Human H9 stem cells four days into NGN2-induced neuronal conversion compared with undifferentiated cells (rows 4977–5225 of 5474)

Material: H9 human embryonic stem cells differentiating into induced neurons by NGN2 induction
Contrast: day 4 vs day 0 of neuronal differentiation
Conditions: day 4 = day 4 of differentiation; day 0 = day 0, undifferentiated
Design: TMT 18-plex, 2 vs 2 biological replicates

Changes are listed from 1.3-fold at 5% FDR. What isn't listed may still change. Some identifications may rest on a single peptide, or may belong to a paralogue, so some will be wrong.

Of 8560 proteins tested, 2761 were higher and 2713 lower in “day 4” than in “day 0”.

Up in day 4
symbol,protein id,name,fold change,same direction in
ZNF414,Q96IQ9,Zinc finger protein 414,1.4-fold,2/2
SEC22B,O75396,Vesicle-trafficking protein SEC22b,1.4-fold,2/2
RRM2B,Q7LG56,Ribonucleoside-diphosphate reductase subunit M2 B,1.4-fold,2/2
DENND4C,Q5VZ89,DENN domain-containing protein 4C,1.4-fold,2/2
RTRAF,Q9Y224,"RNA transcription, translation and transport factor protein",1.4-fold,2/2
WDR26,Q9H7D7,WD repeat-containing protein 26,1.4-fold,2/2
CMPK1,P30085,UMP-CMP kinase,1.4-fold,2/2
MAP1B,P46821,Microtubule-associated protein 1B,1.4-fold,2/2
FCHSD2,O94868,F-BAR and double SH3 domains protein 2,1.4-fold,2/2
ETFB,P38117,Electron transfer flavoprotein subunit beta,1.4-fold,2/2
ATG10,Q9H0Y0,Ubiquitin-like-conjugating enzyme ATG10,1.4-fold,2/2
GMFB,P60983,Glia maturation factor beta,1.4-fold,2/2
MADD,Q8WXG6,MAP kinase-activating death domain protein,1.4-fold,2/2
NR6A1,Q15406,Nuclear receptor subfamily 6 group A member 1,1.4-fold,2/2
RAB14,P61106,Ras-related protein Rab-14,1.4-fold,2/2
MSL1,Q68DK7,Male-specific lethal 1 homolog,1.4-fold,2/2
WDSUB1,Q8N9V3,"WD repeat, SAM and U-box domain-containing protein 1",1.4-fold,2/2
ZBTB21,Q9ULJ3,Zinc finger and BTB domain-containing protein 21,1.4-fold,2/2
DUS4L-BCAP29,A0A669KAY5,"Isoform of O95620, DUS4L-BCAP29 readthrough",1.4-fold,2/2
SFXN1,Q9H9B4,Sideroflexin-1,1.4-fold,2/2
PDK2,Q15119,"[Pyruvate dehydrogenase (acetyl-transferring)] kinase isozyme 2, mitochondrial",1.4-fold,2/2
THTPA,Q9BU02,Thiamine-triphosphatase,1.4-fold,2/2
CEP112,Q8N8E3,Centrosomal protein of 112 kDa,1.4-fold,2/2
TIMM9,Q9Y5J7,Mitochondrial import inner membrane translocase subunit Tim9,1.4-fold,2/2
ATRN,O75882,Attractin,1.4-fold,2/2
MAPK7,Q13164,Mitogen-activated protein kinase 7,1.4-fold,2/2
UBAC2,Q8NBM4,Ubiquitin-associated domain-containing protein 2,1.4-fold,2/2
RCN2,Q14257,Reticulocalbin-2,1.4-fold,2/2
UBR7,Q8N806,Putative E3 ubiquitin-protein ligase UBR7,1.4-fold,2/2
RANBP9,Q96S59,Ran-binding protein 9,1.4-fold,2/2
RXRB,P28702,Retinoic acid receptor RXR-beta,1.4-fold,2/2
LOXL2,Q9Y4K0,Lysyl oxidase homolog 2,1.4-fold,2/2
PCNT,O95613,Pericentrin,1.4-fold,2/2
AGPAT2,O15120,1-acyl-sn-glycerol-3-phosphate acyltransferase beta,1.4-fold,2/2
WFS1,O76024,Wolframin,1.4-fold,2/2
CDK2,P24941,Cyclin-dependent kinase 2,1.4-fold,2/2
MGST3,O14880,"Glutathione S-transferase 3, mitochondrial",1.4-fold,2/2
SEPTIN3,Q9UH03,Neuronal-specific septin-3,1.4-fold,2/2
BLOC1S4,Q9NUP1,Biogenesis of lysosome-related organelles complex 1 subunit 4,1.4-fold,2/2
SEC31A,O94979,Protein transport protein Sec31A,1.4-fold,2/2
MON1B,Q7L1V2,Vacuolar fusion protein MON1 homolog B,1.4-fold,2/2
DGKH,Q86XP1,Diacylglycerol kinase eta,1.4-fold,2/2
BPHL,Q86WA6,Serine hydrolase BPHL,1.4-fold,2/2
CLDND1,Q9NY35,Claudin domain-containing protein 1,1.4-fold,2/2
C1orf43,Q9BWL3,Protein C1orf43,1.4-fold,2/2
PUDP,Q08623,Pseudouridine-5'-phosphatase,1.4-fold,2/2
CEP250,Q9BV73,Centrosome-associated protein CEP250,1.4-fold,2/2
RAP2A,P10114,Ras-related protein Rap-2a,1.4-fold,2/2
PCSK7,Q16549,Proprotein convertase subtilisin/kexin type 7,1.4-fold,2/2
SPPL3,Q8TCT6,Signal peptide peptidase-like 3,1.4-fold,2/2
GZF1,Q9H116,GDNF-inducible zinc finger protein 1,1.4-fold,2/2
ROPN1L,Q96C74,Ropporin-1-like protein,1.4-fold,2/2
ZNF276,Q8N554,Zinc finger protein 276,1.4-fold,2/2
FOXK2,Q01167,Forkhead box protein K2,1.4-fold,2/2
LAMTOR1,Q6IAA8,Ragulator complex protein LAMTOR1,1.4-fold,2/2
PPIP5K1,Q6PFW1,Inositol hexakisphosphate and diphosphoinositol-pentakisphosphate kinase 1,1.4-fold,2/2
MPV17,P39210,Mitochondrial inner membrane protein Mpv17,1.4-fold,2/2
NDUFAF4,Q9P032,NADH dehydrogenase [ubiquinone] 1 alpha subcomplex assembly factor 4,1.4-fold,2/2
PARD3,Q8TEW0,Partitioning defective 3 homolog,1.4-fold,2/2
CHMP4B,Q9H444,Charged multivesicular body protein 4b,1.4-fold,2/2
PIGT,Q969N2,GPI-anchor transamidase component PIGT,1.4-fold,2/2
TRHDE,Q9UKU6,Thyrotropin-releasing hormone-degrading ectoenzyme,1.4-fold,2/2
ARHGEF6,Q15052,Rho guanine nucleotide exchange factor 6,1.4-fold,2/2
KBTBD7,Q8WVZ9,Kelch repeat and BTB domain-containing protein 7,1.4-fold,2/2
RAP2C,Q9Y3L5,Ras-related protein Rap-2c,1.4-fold,2/2
ABCF3,Q9NUQ8,ATP-binding cassette sub-family F member 3,1.4-fold,2/2
PELI1,Q96FA3,E3 ubiquitin-protein ligase pellino homolog 1,1.4-fold,2/2
FXN,Q16595,"Frataxin, mitochondrial",1.4-fold,2/2
KGD4,P82909,Alpha-ketoglutarate dehydrogenase component 4,1.4-fold,2/2
MAGI3,Q5TCQ9,"Membrane-associated guanylate kinase, WW and PDZ domain-containing protein 3",1.4-fold,2/2
CELSR3,Q9NYQ7,Cadherin EGF LAG seven-pass G-type receptor 3,1.4-fold,2/2
TSEN15,Q8WW01,tRNA-splicing endonuclease subunit Sen15,1.4-fold,2/2
WDR81,Q562E7,WD repeat-containing protein 81,1.4-fold,2/2
SYVN1,Q86TM6,E3 ubiquitin-protein ligase synoviolin,1.4-fold,2/2
IFT70A,Q86WT1,Intraflagellar transport protein 70A,1.4-fold,2/2
TXNL4B,Q9NX01,Thioredoxin-like protein 4B,1.4-fold,2/2
KCTD15,Q96SI1,BTB/POZ domain-containing protein KCTD15,1.4-fold,2/2
TP53BP1,Q12888,TP53-binding protein 1,1.4-fold,2/2
SDHC,Q99643,"Succinate dehydrogenase cytochrome b560 subunit, mitochondrial",1.4-fold,2/2
RCBTB2,O95199,RCC1 and BTB domain-containing protein 2,1.4-fold,2/2
NDRG3,Q9UGV2,Protein NDRG3,1.4-fold,2/2
AP4B1,Q9Y6B7,AP-4 complex subunit beta-1,1.4-fold,2/2
AKR1C3,P42330,Aldo-keto reductase family 1 member C3,1.3-fold,2/2
ST7,Q9NRC1,Suppressor of tumorigenicity 7 protein,1.3-fold,2/2
UNC13A,Q9UPW8,Protein unc-13 homolog A,1.3-fold,2/2
GLA,P06280,Alpha-galactosidase A,1.3-fold,2/2
WDR54,Q9H977,WD repeat-containing protein 54,1.3-fold,2/2
NIT1,Q86X76,Deaminated glutathione amidase,1.3-fold,2/2
SARS1,P49591,"Serine--tRNA ligase, cytoplasmic",1.3-fold,2/2
VPS33A,Q96AX1,Vacuolar protein sorting-associated protein 33A,1.3-fold,2/2
GCAT,O75600,"2-amino-3-ketobutyrate coenzyme A ligase, mitochondrial",1.3-fold,2/2
AGPAT1,Q99943,1-acyl-sn-glycerol-3-phosphate acyltransferase alpha,1.3-fold,2/2
SKIC2,Q15477,Superkiller complex protein 2,1.3-fold,2/2
IRF2BP1,Q8IU81,Interferon regulatory factor 2-binding protein 1,1.3-fold,2/2
MCUB,Q9NWR8,"Calcium uniporter regulatory subunit MCUb, mitochondrial",1.3-fold,2/2
SELENOH,Q8IZQ5,Selenoprotein H,1.3-fold,2/2
ACTR3B,Q9P1U1,Actin-related protein 3B,1.3-fold,2/2
IMMT,Q16891,MICOS complex subunit MIC60,1.3-fold,2/2
STK11IP,Q8N1F8,Serine/threonine-protein kinase 11-interacting protein,1.3-fold,2/2
ATP8B2,P98198,Phospholipid-transporting ATPase ID,1.3-fold,2/2
E7EVH7,E7EVH7,"readthrough, Kinesin light chain",1.3-fold,2/2
GNAI3,P08754,Guanine nucleotide-binding protein G(i) subunit alpha-3,1.3-fold,2/2
ARHGAP35,Q9NRY4,Rho GTPase-activating protein 35,1.3-fold,2/2
PCDHB16,Q9NRJ7,Protocadherin beta-16,1.3-fold,2/2
NBEAL1,Q6ZS30,Neurobeachin-like protein 1,1.3-fold,2/2
NANS,Q9NR45,N-acetylneuraminate-9-phosphate synthase,1.3-fold,2/2
RNGTT,O60942,mRNA-capping enzyme,1.3-fold,2/2
MED29,Q9NX70,Mediator of RNA polymerase II transcription subunit 29,1.3-fold,2/2
SHMT1,P34896,"Serine hydroxymethyltransferase, cytosolic",1.3-fold,2/2
DGAT1,O75907,Diacylglycerol O-acyltransferase 1,1.3-fold,2/2
EXOC6,Q8TAG9,Exocyst complex component 6,1.3-fold,2/2
GLUD2,P49448,"Glutamate dehydrogenase 2, mitochondrial",1.3-fold,2/2
SPPL2A,Q8TCT8,Signal peptide peptidase-like 2A,1.3-fold,2/2
ARFGAP2,Q8N6H7,ADP-ribosylation factor GTPase-activating protein 2,1.3-fold,2/2
PFDN2,Q9UHV9,Prefoldin subunit 2,1.3-fold,2/2
C2orf69,Q8N8R5,Mitochondrial protein C2orf69,1.3-fold,2/2
SLC25A33,Q9BSK2,Solute carrier family 25 member 33,1.3-fold,2/2
RWDD2B,P57060,RWD domain-containing protein 2B,1.3-fold,2/2
CYCS,P99999,Cytochrome c,1.3-fold,2/2
DENND6A,Q8IWF6,Protein DENND6A,1.3-fold,2/2
HAT1,O14929,Histone acetyltransferase type B catalytic subunit,1.3-fold,2/2
USP11,P51784,Ubiquitin carboxyl-terminal hydrolase 11,1.3-fold,2/2
GMEB1,Q9Y692,Glucocorticoid modulatory element-binding protein 1,1.3-fold,2/2
ATP7B,P35670,Copper-transporting ATPase 2,1.3-fold,2/2
PPFIA3,O75145,Liprin-alpha-3,1.3-fold,2/2

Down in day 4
gene,accession,protein,fold change,same direction in
ZC3H3,Q8IXZ2,Zinc finger CCCH domain-containing protein 3,1.4-fold,2/2
MAPKAPK3,Q16644,MAP kinase-activated protein kinase 3,1.4-fold,2/2
EPRS1,P07814,Bifunctional glutamate/proline--tRNA ligase,1.4-fold,2/2
BUB3,O43684,Mitotic checkpoint protein BUB3,1.4-fold,2/2
BTBD7,Q9P203,BTB/POZ domain-containing protein 7,1.4-fold,2/2
NUP88,Q99567,Nuclear pore complex protein Nup88,1.4-fold,2/2
DHX9,Q08211,ATP-dependent RNA helicase A,1.4-fold,2/2
XRCC4,Q13426,DNA repair protein XRCC4,1.4-fold,2/2
SAP30BP,Q9UHR5,SAP30-binding protein,1.4-fold,2/2
SETDB1,Q15047,Histone-lysine N-methyltransferase SETDB1,1.4-fold,2/2
CCT4,P50991,T-complex protein 1 subunit delta,1.4-fold,2/2
FBXO11,Q86XK2,F-box only protein 11,1.4-fold,2/2
RBM39,Q14498,RNA-binding protein 39,1.4-fold,2/2
CCAR2,Q8N163,Cell cycle and apoptosis regulator protein 2,1.4-fold,2/2
AHCYL1,O43865,S-adenosylhomocysteine hydrolase-like protein 1,1.4-fold,2/2
PHB1,P35232,Prohibitin 1,1.4-fold,2/2
FASTKD3,Q14CZ7,"FAST kinase domain-containing protein 3, mitochondrial",1.4-fold,2/2
GINS2,Q9Y248,DNA replication complex GINS protein PSF2,1.4-fold,2/2
COQ3,Q9NZJ6,"Ubiquinone biosynthesis O-methyltransferase, mitochondrial",1.4-fold,2/2
PDE4DIP,Q5VU43,Myomegalin,1.4-fold,2/2
LRRC41,Q15345,Leucine-rich repeat-containing protein 41,1.4-fold,2/2
TTI2,Q6NXR4,TELO2-interacting protein 2,1.4-fold,2/2
UMPS,P11172,Uridine 5'-monophosphate synthase,1.4-fold,2/2
SHMT2,P34897,"Serine hydroxymethyltransferase, mitochondrial",1.4-fold,2/2
DNTTIP1,Q9H147,Deoxynucleotidyltransferase terminal-interacting protein 1,1.4-fold,2/2
TRO,Q12816,Trophinin,1.4-fold,2/2
CTSV,O60911,Cathepsin L2,1.4-fold,2/2
TRIM45,Q9H8W5,E3 ubiquitin-protein ligase TRIM45,1.4-fold,2/2
ECHDC1,Q9NTX5,Ethylmalonyl-CoA decarboxylase,1.4-fold,2/2
EIF3H,O15372,Eukaryotic translation initiation factor 3 subunit H,1.4-fold,2/2
INO80B,Q9C086,INO80 complex subunit B,1.4-fold,2/2
SYNJ2BP-COX16,A0A087WYV9,"SYNJ2BP-COX16 readthrough, Cytochrome c oxidase assembly protein COX16 homolog, mitochondrial",1.4-fold,2/2
ESRRA,P11474,Steroid hormone receptor ERR1,1.4-fold,2/2
EEF1AKMT4-ECE2,P0DPD8,EEF1AKMT4-ECE2 readthrough transcript protein,1.4-fold,2/2
SMARCC1,Q92922,SWI/SNF complex subunit SMARCC1,1.4-fold,2/2
FAM135A,Q9P2D6,Protein FAM135A,1.4-fold,2/2
CCT3,P49368,T-complex protein 1 subunit gamma,1.3-fold,2/2
ZNF174,Q15697,Zinc finger protein 174,1.3-fold,2/2
KPNA6,O60684,Importin subunit alpha-7,1.3-fold,2/2
CHD4,Q14839,Chromodomain-helicase-DNA-binding protein 4,1.3-fold,2/2
SRC,P12931,Proto-oncogene tyrosine-protein kinase Src,1.3-fold,2/2
NECTIN1,Q15223,Nectin-1,1.3-fold,2/2
B4GALT3,O60512,"Beta-1,4-galactosyltransferase 3",1.3-fold,2/2
ZC3H7B,Q9UGR2,Zinc finger CCCH domain-containing protein 7B,1.3-fold,2/2
TIAL1,Q01085,Nucleolysin TIAR,1.3-fold,2/2
FPGS,Q05932,"Folylpolyglutamate synthase, mitochondrial",1.3-fold,2/2
INTU,Q9ULD6,Protein inturned,1.3-fold,2/2
FCHSD1,Q86WN1,F-BAR and double SH3 domains protein 1,1.3-fold,2/2
ACOT9,Q9Y305,"Acyl-coenzyme A thioesterase 9, mitochondrial",1.3-fold,2/2
EEF2K,O00418,Eukaryotic elongation factor 2 kinase,1.3-fold,2/2
NARF,Q9UHQ1,Nuclear prelamin A recognition factor,1.3-fold,2/2
MRPL11,Q9Y3B7,Large ribosomal subunit protein uL11m,1.3-fold,2/2
NUP43,Q8NFH3,Nucleoporin Nup43,1.3-fold,2/2
SYS1,Q8N2H4,Protein SYS1 homolog,1.3-fold,2/2
MRPS34,P82930,Small ribosomal subunit protein mS34,1.3-fold,2/2
PYGL,P06737,"Glycogen phosphorylase, liver form",1.3-fold,2/2
UBE2K,P61086,Ubiquitin-conjugating enzyme E2 K,1.3-fold,2/2
PCDHA8,Q9Y5H6,Protocadherin alpha-8,1.3-fold,2/2
CETN2,P41208,Centrin-2,1.3-fold,2/2
HNRNPC,P07910,Heterogeneous nuclear ribonucleoproteins C1/C2,1.3-fold,2/2
DNAJA1,P31689,DnaJ homolog subfamily A member 1,1.3-fold,2/2
TSPAN6,O43657,Tetraspanin-6,1.3-fold,2/2
BRCA1,P38398,Breast cancer type 1 susceptibility protein,1.3-fold,2/2
MAP3K9,P80192,Mitogen-activated protein kinase kinase kinase 9,1.3-fold,2/2
MDP1,Q86V88,Magnesium-dependent phosphatase 1,1.3-fold,2/2
WDR35,Q9P2L0,WD repeat-containing protein 35,1.3-fold,2/2
UCKL1,Q9NWZ5,Uridine-cytidine kinase-like 1,1.3-fold,2/2
NAV1,Q8NEY1,Neuron navigator 1,1.3-fold,2/2
ERCC3,P19447,General transcription and DNA repair factor IIH helicase/translocase subunit XPB,1.3-fold,2/2
ZC3H18,Q86VM9,Zinc finger CCCH domain-containing protein 18,1.3-fold,2/2
YTHDF3,Q7Z739,YTH domain-containing family protein 3,1.3-fold,2/2
ZNF770,Q6IQ21,Zinc finger protein 770,1.3-fold,2/2
RPS16,P62249,Small ribosomal subunit protein uS9,1.3-fold,2/2
WDR76,Q9H967,WD repeat-containing protein 76,1.3-fold,2/2
POLR2E,P19388,"DNA-directed RNA polymerases I, II, and III subunit RPABC1",1.3-fold,2/2
UTP14C,Q5TAP6,U3 small nucleolar RNA-associated protein 14 homolog C,1.3-fold,2/2
UIMC1,Q96RL1,BRCA1-A complex subunit RAP80,1.3-fold,2/2
SUGT1,Q9Y2Z0,Protein SGT1 homolog,1.3-fold,2/2
RYBP,Q8N488,RING1 and YY1-binding protein,1.3-fold,2/2
LMBR1,Q8WVP7,Limb region 1 protein homolog,1.3-fold,2/2
ARHGAP11A,Q6P4F7,Rho GTPase-activating protein 11A,1.3-fold,2/2
EXT1,Q16394,Exostosin-1,1.3-fold,2/2
ANKLE2,Q86XL3,Ankyrin repeat and LEM domain-containing protein 2,1.3-fold,2/2
MRPS7,Q9Y2R9,Small ribosomal subunit protein uS7m,1.3-fold,2/2
ALG6,Q9Y672,"Dolichyl pyrophosphate Man9GlcNAc2 alpha-1,3-glucosyltransferase",1.3-fold,2/2
CHD1L,Q86WJ1,Chromodomain-helicase-DNA-binding protein 1-like,1.3-fold,2/2
H1-3,P16402,Histone H1.3,1.3-fold,2/2
TBC1D15,Q8TC07,TBC1 domain family member 15,1.3-fold,2/2
TARBP2,Q15633,RISC-loading complex subunit TARBP2,1.3-fold,2/2
TRAPPC11,Q7Z392,Trafficking protein particle complex subunit 11,1.3-fold,2/2
RAB9B,Q9NP90,Ras-related protein Rab-9B,1.3-fold,2/2
AUP1,Q9Y679,Lipid droplet-regulating VLDL assembly factor AUP1,1.3-fold,2/2
VPS72,Q15906,Vacuolar protein sorting-associated protein 72 homolog,1.3-fold,2/2
ZNF564,Q8TBZ8,Zinc finger protein 564,1.3-fold,2/2
MRPS6,P82932,Small ribosomal subunit protein bS6m,1.3-fold,2/2
ESS2,Q96DF8,Splicing factor ESS-2 homolog,1.3-fold,2/2
DUT,P33316,"Deoxyuridine 5'-triphosphate nucleotidohydrolase, mitochondrial",1.3-fold,2/2
LPCAT4,Q643R3,Lysophospholipid acyltransferase LPCAT4,1.3-fold,2/2
TONSL,Q96HA7,Tonsoku-like protein,1.3-fold,2/2
DNAJC7,Q99615,DnaJ homolog subfamily C member 7,1.3-fold,2/2
MAP2K6,P52564,Dual specificity mitogen-activated protein kinase kinase 6,1.3-fold,2/2
DAGLB,Q8NCG7,Diacylglycerol lipase-beta,1.3-fold,2/2
NAMPT,P43490,Nicotinamide phosphoribosyltransferase,1.3-fold,2/2
XRCC1,P18887,DNA repair protein XRCC1,1.3-fold,2/2
CACYBP,Q9HB71,Calcyclin-binding protein,1.3-fold,2/2
SRSF7,Q16629,Serine/arginine-rich splicing factor 7,1.3-fold,2/2
ANO10,Q9NW15,Anoctamin-10,1.3-fold,2/2
ZMYM3,Q14202,Zinc finger MYM-type protein 3,1.3-fold,2/2
VCP,P55072,Transitional endoplasmic reticulum ATPase,1.3-fold,2/2
SUMF1,Q8NBK3,Formylglycine-generating enzyme,1.3-fold,2/2
WTAP,Q15007,Pre-mRNA-splicing regulator WTAP,1.3-fold,2/2
TRIP12,Q14669,E3 ubiquitin-protein ligase TRIP12,1.3-fold,2/2
TOMM40,O96008,Mitochondrial import receptor subunit TOM40 homolog,1.3-fold,2/2
MGMT,P16455,Methylated-DNA--protein-cysteine methyltransferase,1.3-fold,2/2
TOMM34,Q15785,Mitochondrial import receptor subunit TOM34,1.3-fold,2/2
TRAF3IP1,Q8TDR0,TRAF3-interacting protein 1,1.3-fold,2/2
MPHOSPH6,Q99547,M-phase phosphoprotein 6,1.3-fold,2/2
CCDC186,Q7Z3E2,Coiled-coil domain-containing protein 186,1.3-fold,2/2
HYOU1,A0A494C039,"Isoform of Q9Y4L1, Hypoxia up-regulated protein 1",1.3-fold,2/2
RXYLT1,Q9Y2B1,Ribitol-5-phosphate xylosyltransferase 1,1.3-fold,2/2
PTCD3,Q96EY7,Small ribosomal subunit protein mS39,1.3-fold,2/2
MAFG,O15525,Transcription factor MafG,1.3-fold,2/2
OGFOD3,Q6PK18,2-oxoglutarate and iron-dependent oxygenase domain-containing protein 3,1.3-fold,2/2
FAM118B,Q9BPY3,Protein FAM118B,1.3-fold,2/2